Homo sapiens A8K9T8 (cDNA FLJ76106, highly similar to Homo sapiens neurolysin (metallopeptidase M3 family) (NLN), mRNA)

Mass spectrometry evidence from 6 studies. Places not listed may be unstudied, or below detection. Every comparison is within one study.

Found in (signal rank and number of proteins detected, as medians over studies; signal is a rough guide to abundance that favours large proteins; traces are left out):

T2 cells: no. 1000 of 4700 (1 study)
liver microtissues: no. 790 of 1300 (1 study)
gingival fibroblasts (Homo sapiens with Human alphaherpesvirus 1): no. 1800 of 5200 (1 study)
coronary artery smooth muscle cells: no. 1700 of 3600 (2 studies, 1300 to 2200)
craniopharyngioma: no. 3300 of 5300 (1 study)